# Vitis vinifera VIT_17s0000g01690 argininosuccinate synthase

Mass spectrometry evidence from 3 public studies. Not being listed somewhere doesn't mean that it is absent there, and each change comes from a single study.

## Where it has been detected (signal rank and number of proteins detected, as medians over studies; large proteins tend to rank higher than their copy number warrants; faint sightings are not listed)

- berry mesocarp | rank 220 of 1400 (1 study)
- leaf (Vitis vinifera with Grapevine red blotch virus) | rank 620 of 3000 (1 study)
- leaf | rank 650 of 2900 (1 study)
- leaf petiole (Vitis vinifera with Grapevine red blotch virus) | rank 940 of 4000 (1 study)
- berry skin | rank 520 of 1000 (1 study)
- berry skin (Vitis vinifera with Vitis berlandieri with Vitis riparia) | rank 530 of 1000 (1 study)
- leaf petiole | rank 1200 of 3900 (1 study)
- young leaf | rank 1000 of 2400 (1 study)
- young leaf (Vitis vinifera with Grapevine red blotch virus) | rank 1100 of 2400 (1 study)

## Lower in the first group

- berry mesocarp of Niagara Rosada grapevine; veraison vs pre-veraison: 3.1x (n=3)
- berry mesocarp of Niagara Rosada grapevine; post-veraison vs pre-veraison: 3.3x (n=3)